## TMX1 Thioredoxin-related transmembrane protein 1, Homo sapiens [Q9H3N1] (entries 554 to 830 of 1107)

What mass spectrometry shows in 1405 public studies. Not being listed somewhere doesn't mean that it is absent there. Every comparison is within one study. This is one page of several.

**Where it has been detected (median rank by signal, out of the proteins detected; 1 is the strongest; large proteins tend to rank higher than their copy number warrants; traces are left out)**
HBEC3-KT cells	rank 1300 of 4600 (1 study)
adipose-derived stem cells	rank 1100 of 3100 (1 study)
iPSC-derived astrocytes (Homo sapiens with JC polyomavirus)	rank 1700 of 7600 (1 study)
thyroid	rank 890 of 2200 (1 study)
786-O cells	rank 890 of 2200 (1 study)
distal colon	rank 760 of 1600 (1 study)
HFF-1 cells (Homo sapiens with Monkeypox virus)	rank 1100 of 3000 (1 study)
proximal colon	rank 750 of 1600 (1 study)
iPSC-derived cardiomyocytes	rank 1300 of 4600 (6 studies, 540 to 2200)
lung airway cells	rank 740 of 1500 (1 study)
tonsil	rank 1400 of 5000 (1 study)
brain	rank 1400 of 5100 (3 studies, 760 to 2900)
olfactory neuroepithelial cells	rank 1100 of 2900 (1 study)
VM-Cub-1 cells	rank 950 of 2400 (1 study)
LNCaP AI cells	rank 1600 of 6700 (1 study)
midbrain organoids	rank 1600 of 6300 (1 study)
BJ-5ta cells	rank 1600 of 6400 (1 study)
NBL-S cells	rank 1200 of 3900 (1 study)
2102Ep cells	rank 1100 of 3200 (1 study)
ovarian clear cell carcinoma cells	rank 1500 of 6100 (1 study)
colon mucosa	rank 1300 of 4200 (3 studies, 1100 to 1500)
enteroids	rank 1600 of 6300 (1 study)
Caco-2 cells (Homo sapiens with Severe acute respiratory syndrome coronavirus 2)	rank 1400 of 5100 (4 studies, 920 to 2000)
OSU-CLL cells	rank 580 of 840 (1 study)
thrombus	rank 960 of 2300 (1 study)
ACH-3P cells	rank 1000 of 2600 (1 study)
HGEK-16 gingival keratinocytes (Homo sapiens with Aggregatibacter aphrophilus with Aggregatibacter actinomycetemcomitans)	rank 1200 of 3300 (1 study)
Tig120 fibroblasts	rank 1200 of 3500 (1 study)
NT2-D1 cells	rank 1400 of 4800 (1 study)
H226 cells	rank 1100 of 3100 (1 study)
NCI-H838 cells	rank 1100 of 3100 (1 study)
RPE1 cells	rank 1100 of 3000 (5 studies, 570 to 1600)
substantia nigra	rank 1400 of 5000 (2 studies, 1400 to 1500)
conventional CD4+ T cells	rank 1100 of 3000 (1 study)
HPAC cells	rank 1000 of 2400 (3 studies, 880 to 1300)
TEX cells	rank 1700 of 6800 (1 study)
umbilical cord blood	rank 960 of 2200 (1 study)
HCCLM3 cells	rank 1600 of 5800 (1 study)
memory T cells	rank 1500 of 5500 (1 study)
HFFF-TERT fibroblasts (Homo sapiens with Vaccinia virus)	rank 1700 of 6900 (2 studies, 1100 to 2300)
nasal mucosa	rank 1300 of 4000 (1 study)
MM.1S cells	rank 1500 of 5600 (8 studies, middle half 1400 to 2200)
OCI cells	rank 1100 of 2900 (1 study)
SK-OV-3 cells	rank 1400 of 4800 (3 studies, 1300 to 1500)
liver	rank 1400 of 4700 (21 studies, middle half 1200 to 1700)
urinary bladder	rank 1200 of 3100 (2 studies, 640 to 1700)
terminal ileum	rank 810 of 1500 (1 study)
imBMEP-A cells	rank 1200 of 3500 (1 study)
HFFF-TERT fibroblasts	rank 1700 of 6900 (2 studies, 1200 to 2200)
Caki-1 cells	rank 1100 of 2800 (2 studies, 1000 to 1200)
frontal lobe	rank 1100 of 3000 (1 study)
skeletal muscle myotubes	rank 1200 of 3600 (1 study)
cancer cell lines	rank 1700 of 6900 (2 studies, 870 to 2600)
colon submucosa/wall	rank 1200 of 3000 (1 study)
LNCaP cells	rank 1500 of 5000 (8 studies, middle half 1300 to 1700)
oocytes	rank 920 of 1900 (1 study)
hepatocyte-like cells	rank 1200 of 3300 (1 study)
intrahepatic cholangiocarcinoma cell lines	rank 1100 of 2700 (1 study)
decidua	rank 920 of 1900 (1 study)
duodenum	rank 820 of 1500 (1 study)
NB1 cells	rank 1900 of 8300 (2 studies, 880 to 3000)
pancreatic ductal adenocarcinoma cells	rank 810 of 1400 (1 study)
colon	rank 1400 of 4300 (8 studies, middle half 930 to 1500)
esophageal epithelium	rank 1100 of 2500 (1 study)
hepatic progenitor cells	rank 1200 of 3400 (1 study)
SiHa cells (Homo sapiens with Human papillomavirus type 16)	rank 1300 of 3900 (1 study)
exocrine pancreas parenchyma	rank 1100 of 2500 (1 study)
BT12 cells	rank 1000 of 2400 (1 study)
RPTEC/TERT1 cells	rank 1200 of 3300 (2 studies, 920 to 1600)
JeKo-1 cells	rank 1600 of 5500 (1 study)
pluripotent stem cell-derived neurons	rank 1400 of 4100 (1 study)
brainstem organoids	rank 1200 of 3000 (1 study)
MDA-MB-415 cells	rank 1400 of 4000 (1 study)
intestine	rank 1100 of 2600 (1 study)
pancreatic tumor epithelium	rank 1200 of 3200 (1 study)
mesenchymal stem cells	rank 1500 of 4800 (4 studies, 540 to 1900)
cervical squamous cell carcinoma cells	rank 1700 of 6300 (1 study)
cultured adipocytes	rank 1700 of 6000 (1 study)
LM2 cells	rank 1900 of 7400 (1 study)
ECRF24 cells	rank 1300 of 3300 (1 study)
melanoma	rank 1900 of 7300 (3 studies, 760 to 2400)
sonicate fluid	rank 1100 of 2700 (1 study)
Ewing sarcoma cells	rank 1900 of 7300 (1 study)
endometrium	rank 1400 of 4000 (1 study)
NCI-H292 cells	rank 990 of 2000 (1 study)
ileum	rank 1300 of 3500 (1 study)
retinal pigment epithelium	rank 1900 of 7100 (1 study)
soleus muscle	rank 1300 of 3600 (1 study)
breast cell lines	rank 1100 of 2300 (1 study)
AC16 cells (Homo sapiens with Severe acute respiratory syndrome coronavirus 2)	rank 1500 of 4400 (1 study)
B cells	rank 1200 of 2900 (3 studies, 520 to 2800)
myoblasts	rank 1200 of 2700 (2 studies, 960 to 1400)
HepaRG cells	rank 1100 of 2300 (2 studies, 970 to 1200)
bone marrow leukemic blasts	rank 1000 of 2200 (1 study)
lung microvascular endothelial cells	rank 1500 of 4600 (1 study)
N/TERT keratinocytes	rank 1500 of 4700 (1 study)
HPDE cells	rank 1100 of 2500 (1 study)
kidney	rank 1400 of 3600 (6 studies, 810 to 2600)
endometrial organoids	rank 740 of 1100 (1 study)
placenta	rank 1100 of 2500 (1 study)
JJN-3 cells	rank 2100 of 8400 (1 study)
Huh7 cells (Homo sapiens with Dengue virus)	rank 970 of 1800 (1 study)
brainstem	rank 1400 of 4000 (1 study)
endothelial cells	rank 1500 of 4300 (1 study)
metastatic pancreatic ductal adenocarcinoma tumor	rank 1900 of 7000 (1 study)
skin	rank 1300 of 3400 (9 studies, middle half 1100 to 1500)
hTERT RPE-1 cells	rank 1900 of 7100 (3 studies, 670 to 1900)
aortic valve	rank 1400 of 3800 (1 study)
Huh7 cells (Homo sapiens with Severe acute respiratory syndrome coronavirus 2)	rank 1800 of 5900 (2 studies, 1200 to 2300)
UPMM2 cells	rank 1300 of 3000 (1 study)
NUGC cells	rank 1100 of 2200 (1 study)
HFFF2 cells (Homo sapiens with Human betaherpesvirus 5)	rank 1900 of 6800 (1 study)
hESC-derived organoids	rank 2000 of 7200 (1 study)
Ewing sarcoma xenograft tumors (Homo sapiens with Mus musculus)	rank 1700 of 5600 (1 study)
SK-N-SH cells (Homo sapiens with Japanese encephalitis virus)	rank 1300 of 3200 (1 study)
RD cells (Homo sapiens with Enterovirus A71)	rank 1200 of 2600 (1 study)
hematopoietic stem cells	rank 1400 of 3500 (1 study)
organotypic epidermis	rank 1900 of 6700 (1 study)
femoral artery	rank 1400 of 3600 (1 study)
KURAMOCHI cells	rank 1700 of 5100 (1 study)
Hep3B2.1-7 cells	rank 1900 of 6600 (1 study)
myoblasts (Homo sapiens with Zika virus)	rank 1300 of 3300 (1 study)
stem cell-derived islets	rank 1600 of 4700 (1 study)
MKN cells	rank 1100 of 2200 (1 study)
pancreatic duct-like organoids	rank 1700 of 5200 (2 studies, 1100 to 2300)
SUIT-2 cells	rank 1100 of 2300 (2 studies, 880 to 1400)
gastric tumor tissue	rank 910 of 1500 (1 study)
cardiac microtissue	rank 1400 of 3300 (1 study)
mitral valve	rank 1300 of 3000 (1 study)
LNCaP-abl cells	rank 1000 of 1900 (1 study)
MOLT-4 cells	rank 1800 of 5600 (2 studies, 1000 to 2500)
pancreatic cancer cell lines	rank 1400 of 3500 (1 study)
SK-N-SH cells (Homo sapiens with West Nile virus)	rank 1400 of 3200 (1 study)
MD55A3 cells	rank 2100 of 7700 (1 study)
KM12 cells	rank 1800 of 5500 (2 studies, 1300 to 2300)
WPMY-1 cells	rank 1300 of 3100 (1 study)
nasal epithelium ALI culture (Homo sapiens with Severe acute respiratory syndrome coronavirus 2)	rank 1600 of 4300 (1 study)
HFE cells	rank 990 of 1700 (1 study)
fibroblasts (Homo sapiens with human cytomegalovirus)	rank 2000 of 6600 (1 study)
SK-BR-3 cells	rank 1800 of 5600 (3 studies, 1400 to 2100)
VCaP cells	rank 1900 of 6300 (2 studies, 1400 to 2500)
A549-hACE2 cells	rank 2000 of 6700 (1 study)
C1R cells	rank 1200 of 2200 (1 study)
C-28/I2 cells	rank 1500 of 3800 (1 study)
ascending colon	rank 1200 of 2300 (1 study)
SK-N-SH cells (Homo sapiens with Severe acute respiratory syndrome coronavirus 2)	rank 1700 of 4600 (1 study)
pancreas	rank 1300 of 2600 (5 studies, 800 to 1800)
mural thrombus	rank 1000 of 1700 (1 study)
nasal epithelium ALI culture	rank 1600 of 4300 (1 study)
iris	rank 1300 of 2800 (1 study)
A549-hACE2 cells (Homo sapiens with Severe acute respiratory syndrome coronavirus 2)	rank 2000 of 6700 (1 study)
WM-266-4 cells	rank 1200 of 2500 (1 study)
mature scar	rank 930 of 1400 (1 study)
liver microtissues	rank 900 of 1300 (1 study)
SK-N-SH cells	rank 1400 of 3300 (1 study)
placental villi (Homo sapiens with Zika virus)	rank 1400 of 3200 (1 study)
MRC-5 cells	rank 1700 of 4700 (2 studies, 1300 to 2200)
infrarenal aorta	rank 1200 of 2300 (1 study)
hepatocytes	rank 1500 of 3500 (7 studies, 1200 to 1900)
SK-MEL-239 cells	rank 1700 of 4700 (1 study)
SNU-423 cells	rank 2100 of 6600 (1 study)
renal proximal tubular epithelial cells (Homo sapiens with BK polyomavirus)	rank 2200 of 7500 (1 study)
SGBS preadipocytes	rank 1300 of 2600 (1 study)
MNT-1 cells	rank 2000 of 5800 (2 studies, 1500 to 2400)
renal proximal tubular epithelial cells	rank 2200 of 7500 (1 study)
UPMM3 cells	rank 1500 of 3200 (1 study)
bone marrow reticulocytes	rank 1100 of 1700 (1 study)
92-1 cells	rank 1400 of 2900 (1 study)
urothelial cells	rank 2300 of 7500 (1 study)
amnion	rank 1200 of 2100 (1 study)
alveolar type 2 epithelial cells	rank 1300 of 2600 (1 study)
lentoid bodies	rank 2400 of 8700 (1 study)
OVSAHO cells	rank 1900 of 5000 (1 study)
liver spheroids	rank 1600 of 3700 (2 studies, 950 to 2200)
gastric tumor stroma	rank 1000 of 1500 (1 study)
meninges	rank 1500 of 3100 (1 study)
urothelial cells (Homo sapiens with BK polyomavirus)	rank 2300 of 7500 (1 study)
hepatocyte spheroids	rank 1500 of 3200 (3 studies, 890 to 2500)
sperm	rank 1900 of 5000 (4 studies, 1300 to 2600)
naive pluripotent stem cells	rank 1800 of 4300 (1 study)
cortical neurons	rank 1300 of 2200 (1 study)
myocardium	rank 1400 of 2800 (1 study)
NLF cells	rank 1600 of 3600 (1 study)
kidney organoids	rank 1700 of 3800 (2 studies, 1200 to 2200)
cerebellum	rank 1700 of 3700 (4 studies, 1200 to 2500)
skeletal muscle fibers	rank 1500 of 2800 (2 studies, 800 to 2100)
visceral adipose tissue	rank 1400 of 2500 (1 study)
MRC-5 cells (Homo sapiens with Simian adenovirus Y25 with Severe acute respiratory syndrome coronavirus 2)	rank 2100 of 5900 (1 study)
medulla oblongata	rank 1500 of 2900 (1 study)
temporal cortex	rank 2000 of 4800 (2 studies, 1800 to 2100)
fibroblasts (Homo sapiens with Human betaherpesvirus 5)	rank 2400 of 6900 (1 study)
LM3 cells	rank 2100 of 5300 (1 study)
pancreatic stroma	rank 1300 of 2000 (1 study)
embryoid bodies	rank 2400 of 7200 (1 study)
bone marrow mesenchymal progenitor cells	rank 1700 of 3500 (1 study)
Flp-In 293 cells	rank 2500 of 7700 (1 study)
foreskin fibroblasts	rank 1600 of 3000 (3 studies, 980 to 2500)
RC-K8 cells	rank 2600 of 7800 (1 study)
adrenal medulla	rank 1400 of 2400 (1 study)
myospheres	rank 1500 of 2500 (1 study)
teratoma	rank 1700 of 3400 (1 study)
left ventricle	rank 2300 of 6200 (3 studies, 1500 to 2900)
CHME3 cells	rank 1800 of 3800 (1 study)
MCF7-TR cells	rank 1700 of 3100 (1 study)
HFFF2 cells	rank 2400 of 6700 (1 study)
A-498 cells	rank 2200 of 5300 (2 studies, 1400 to 3000)
tumor	rank 2400 of 6200 (1 study)
dermis	rank 1500 of 2500 (2 studies, 1400 to 1600)
dentate gyrus	rank 2100 of 4900 (1 study)
prefrontal cortex	rank 2800 of 8500 (1 study)
KMS-34 cells	rank 2100 of 4700 (1 study)
kidney tubulointerstitium	rank 2500 of 6800 (1 study)
circulating osteoprogenitor cells	rank 1600 of 2900 (1 study)
meningioma	rank 1400 of 2100 (1 study)
metastatic tumor	rank 1400 of 2100 (1 study)
white matter	rank 1900 of 3600 (3 studies, 1700 to 3600)
right atrial appendage	rank 2000 of 3900 (1 study)
epidermis of skin equivalent	rank 1900 of 3700 (1 study)
luminal progenitor cells	rank 2400 of 5800 (1 study)
TIG-3 cells	rank 2600 of 6700 (1 study)
paraganglioma	rank 1900 of 3500 (1 study)
bronchial epithelial cells (Homo sapiens with Severe acute respiratory syndrome coronavirus 2)	rank 2400 of 5400 (1 study)
cerebral cortex	rank 2500 of 5600 (3 studies, 2500 to 2800)
carotid atherosclerotic plaque	rank 1800 of 3000 (2 studies, 890 to 2700)
muscle-tendon tissue	rank 1800 of 3000 (1 study)
interventricular septum	rank 2500 of 5400 (1 study)
retina	rank 2100 of 4100 (2 studies, 1300 to 3000)
skeletal muscle	rank 1900 of 3100 (8 studies, middle half 1700 to 2100)
bronchial epithelial cells (Homo sapiens with Severe acute respiratory syndrome-related coronavirus)	rank 2500 of 5400 (1 study)
colon cancer cells	rank 2600 of 6100 (1 study)
kidney cortex	rank 1900 of 3100 (3 studies, 550 to 2600)
heart left ventricle	rank 2800 of 6800 (2 studies, 2700 to 3000)
stem cell-derived cardiomyocyte aggregates	rank 2200 of 4000 (1 study)
UPMD2 cells	rank 2000 of 3200 (1 study)
heart	rank 2300 of 4200 (3 studies, 1700 to 2400)
CA1 region of hippocampus	rank 2600 of 5300 (1 study)
frontal cortex	rank 2300 of 4100 (3 studies, 2200 to 4100)
fibroblasts (Homo sapiens with Murine respirovirus)	rank 3000 of 7300 (1 study)
HFFF-TERT fibroblasts (Homo sapiens with Human betaherpesvirus 5)	rank 3000 of 7000 (2 studies, 2700 to 3200)
H9 embryonic stem cells	rank 2400 of 4600 (1 study)
dental pulp stem cells	rank 2500 of 4400 (1 study)
choroid plexus organoids	rank 3000 of 6300 (1 study)
SW480 and SW620 cells	rank 2300 of 3700 (1 study)
temporal lobe	rank 2300 of 3800 (1 study)
OCI-Ly1 cells	rank 3500 of 7900 (1 study)
NCI-H929 cells	rank 3600 of 8500 (1 study)
hippocampus	rank 2500 of 4200 (3 studies, 2300 to 2700)
occipital cortex	rank 2400 of 3800 (1 study)
cardiac organoids	rank 2900 of 5200 (2 studies, 2500 to 3300)
cultured breast cell line	rank 3300 of 6900 (1 study)
hippocampal graft (Homo sapiens with Mus musculus)	rank 3600 of 7600 (1 study)
intestinal epithelial cell monolayers	rank 3100 of 5500 (1 study)
aortic smooth muscle cells	rank 3100 of 5300 (1 study)
premotor cortex	rank 2600 of 3700 (1 study)
perirhinal cortex	rank 3100 of 4900 (1 study)
entorhinal cortex	rank 3100 of 4800 (1 study)
right atrium	rank 3500 of 5200 (2 studies, 3300 to 3600)
left atrium	rank 3500 of 5300 (1 study)
K029A cells	rank 4000 of 6600 (1 study)
HFFF-TERT fibroblasts (Homo sapiens with human cytomegalovirus)	rank 3900 of 5800 (1 study)

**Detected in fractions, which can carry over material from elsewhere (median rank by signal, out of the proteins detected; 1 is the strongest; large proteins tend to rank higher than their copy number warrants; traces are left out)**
HEK293T cells, REEP5-positive ER membrane vesicles	rank 20 of 3700 (1 study)
P493-6 cells, membranes	rank 24 of 2700 (1 study)
HEK293T cells, SEC61b-positive ER membrane vesicles	rank 22 of 1700 (1 study)
A549 cells, early endosomes (Homo sapiens with Influenza A virus)	rank 65 of 7400 (1 study)
induced pluripotent stem cells, mitochondria-enriched membranes	rank 60 of 3300 (1 study)
SHEP21N cells, membranes	rank 72 of 3200 (1 study)
A549 cells, late endosomes (Homo sapiens with Influenza A virus)	rank 110 of 7200 (1 study)
RT4 cells, amyloid fraction	rank 70 of 1300 (1 study)
MDA-MB-231 cells, membranes	rank 140 of 4300 (1 study)
HEK293T cells, microsomes	rank 170 of 6400 (1 study)
U2OS cells, mitochondria-enriched membranes	rank 160 of 3900 (1 study)
HEK293F cells, microsomes	rank 180 of 3500 (1 study)
THP-1 macrophages, lipid droplets	rank 120 of 1600 (1 study)
NLF cells, plasma membrane	rank 210 of 4300 (1 study)
PC-3 cells, membranes	rank 240 of 4600 (1 study)
umbilical vein endothelial cells, mitochondria	rank 200 of 2900 (1 study)
lung adenocarcinoma cell lines, membranes	rank 180 of 2200 (1 study)